# LOC106588296 – Cytosolic non-specific dipeptidase-like, Salmo salar [A0A1S3PZH2]

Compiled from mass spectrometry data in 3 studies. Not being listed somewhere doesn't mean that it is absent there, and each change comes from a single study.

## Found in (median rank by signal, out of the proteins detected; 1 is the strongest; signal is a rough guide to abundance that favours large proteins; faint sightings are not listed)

  pituitary gland; rank 550 of 9400 (1 study)
  telencephalon; rank 650 of 9700 (1 study)
  medulla oblongata; rank 1000 of 9100 (1 study)
  cerebellum; rank 1100 of 9300 (1 study)
  optic tectum; rank 1200 of 9400 (1 study)
  skin mucus; rank 370 of 860 (1 study)
  blood serum; rank 280 of 440 (1 study)